Title: Transmembrane protein 256 homolog (CELE_Y106G6H.8) in Caenorhabditis elegans

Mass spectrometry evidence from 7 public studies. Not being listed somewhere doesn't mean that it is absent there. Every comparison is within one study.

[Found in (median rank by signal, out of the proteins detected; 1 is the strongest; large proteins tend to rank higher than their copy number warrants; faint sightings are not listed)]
- whole organism | rank 2600 of 5300 (1 study)
- whole animal | rank 2700 of 5500 (2 studies, 2200 to 3200)
- whole body | rank 3000 of 5100 (3 studies, 2600 to 3400)

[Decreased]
- soluble fraction of lysate from non-synchronized hsp-17 deletion Caenorhabditis elegans heated at 37 °C; added Sip1 vs no added chaperone: 1.7× (n=4)
- whole adult C. elegans worms; day 5 vs day 1 of adulthood, wild type: 5.8× (n=4)
- whole adult Caenorhabditis elegans worms fed E. coli HT115; adult day 12 vs adult day 2, both control RNAi: 1.8× (n=5)